## Rattus norvegicus Snrpd3, Small nuclear ribonucleoprotein Sm D3 [M0R907]

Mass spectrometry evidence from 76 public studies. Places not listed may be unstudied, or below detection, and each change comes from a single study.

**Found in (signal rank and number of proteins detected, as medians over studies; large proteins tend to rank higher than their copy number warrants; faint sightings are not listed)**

oligodendrocyte precursor cells; no. 220 of 3400 (1 study)
astrocytes; no. 270 of 3700 (1 study)
lung; no. 420 of 7600 (2 studies, 340 to 510)
heart primordium; no. 440 of 7200 (1 study)
atrial cardiomyocytes; no. 360 of 4400 (1 study)
cultured neuronal cells; no. 460 of 6300 (1 study)
testis; no. 390 of 4400 (2 studies, 280 to 500)
bone marrow mesenchymal stromal cells; no. 550 of 7300 (1 study)
primitive heart tube; no. 580 of 7100 (1 study)
PC12 cells; no. 440 of 3700 (2 studies, 310 to 570)
thymus; no. 470 of 3800 (1 study)
glomerulus; no. 730 of 6200 (1 study)
INS-1E cells; no. 830 of 6300 (2 studies, 810 to 850)
ovary; no. 540 of 2400 (1 study)
kidney tubules; no. 860 of 5900 (1 study)
left atrium; no. 890 of 5600 (1 study)
prostate; no. 740 of 3900 (1 study)
ependymal cells; no. 420 of 1100 (1 study)
colon; no. 550 of 1800 (1 study)
RCS cells; no. 760 of 3400 (1 study)
kidney; no. 1100 of 6200 (4 studies, 730 to 2000)
skeletal muscle; no. 810 of 3400 (1 study)
NR8383 cells; no. 1100 of 6000 (1 study)
right atrium; no. 1100 of 5700 (1 study)
C6 cells; no. 410 of 770 (1 study)
periodontal ligament; no. 380 of 600 (1 study)
heart; no. 1000 of 4500 (6 studies, 790 to 3300)
submandibular gland; no. 1100 of 4700 (1 study)
left ventricle; no. 1300 of 5400 (1 study)
right ventricle; no. 1300 of 5300 (1 study)
cerebral cortex; no. 1300 of 3900 (1 study)
trigeminal ganglion; no. 1500 of 4800 (1 study)
primary hepatocytes; no. 1000 of 2200 (1 study)
spinal dorsal horn; no. 900 of 1700 (1 study)
INS-1 cells; no. 1600 of 5000 (1 study)
brain; no. 1400 of 3600 (4 studies, 890 to 2900)
biotube graft; no. 910 of 1600 (1 study)
cortical neurons; no. 1300 of 3300 (2 studies, 400 to 2300)
liver; no. 1400 of 3600 (8 studies, middle half 1300 to 1500)
medial amygdala; no. 1600 of 4500 (1 study)
hippocampus; no. 1700 of 4800 (7 studies, 730 to 3700)
cochlea; no. 1200 of 2000 (1 study)
Sertoli cells; no. 1800 of 4400 (1 study)
heart left ventricle; no. 1700 of 3300 (2 studies, 1400 to 2000)
cardiomyocyte-neuron co-culture; no. 1500 of 2500 (1 study)
neocortex; no. 1700 of 3300 (1 study)
cardiomyocytes; no. 2200 of 4700 (2 studies, 740 to 3700)
R28 cells; no. 2100 of 4200 (1 study)
frontal cortex; no. 2500 of 5800 (2 studies, 2300 to 2700)
spermatids; no. 2200 of 4200 (1 study)
spermatocytes; no. 2300 of 4300 (1 study)
spinal cord; no. 3000 of 6700 (2 studies, 2100 to 3900)
neurointermediate lobe of pituitary; no. 3000 of 7000 (1 study)
nucleus accumbens; no. 3200 of 5900 (2 studies, 2700 to 3600)
cerebellum molecular layer; no. 3200 of 5100 (1 study)

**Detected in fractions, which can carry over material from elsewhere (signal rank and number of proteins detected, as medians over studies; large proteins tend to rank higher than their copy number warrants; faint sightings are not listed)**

liver, microsomes; no. 150 of 5400 (1 study)
forebrain, nucleus; no. 73 of 850 (1 study)
INS-1E cells, nucleus; no. 250 of 9300 (1 study)
cultured neuronal cells, culture medium; no. 300 of 2900 (1 study)
INS-1E cells, membranes; no. 680 of 9300 (1 study)
cardiomyocytes, membranes and myofilaments; no. 400 of 1500 (1 study)
INS-1E cells, cytoplasm; no. 1600 of 6800 (1 study)

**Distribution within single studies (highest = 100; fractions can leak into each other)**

testis 100, lung 55, kidney 48, skeletal muscle 33
testis 100, brain 42, kidney 42, liver 35
fractions of INS-1E cells: nucleus 100, membranes 19, whole 15, cytoplasm 8

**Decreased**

membrane-enriched fraction of rat L6 myoblast cell line differentiated into myotubes | 1 day of differentiation vs undifferentiated myoblasts | 1.3-fold (n=3)
membrane-enriched fraction of rat L6 myoblast cell line differentiated into myotubes | 3 days of differentiation vs undifferentiated myoblasts | 1.3-fold (n=3)

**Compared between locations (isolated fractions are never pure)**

Rattus norvegicus INS-1E cells | cytoplasm vs total lysate | 2.5-fold lower (n=3)
Rattus norvegicus INS-1E cells | nucleus vs total lysate | 6-fold higher (n=3)
heart tissue of rats | left atrium vs left ventricle | 1.5-fold higher (n=3)
Rattus norvegicus | testis vs kidney | 2.1-fold higher (n=4)
Rattus norvegicus | testis vs liver | 2.8-fold higher (n=3)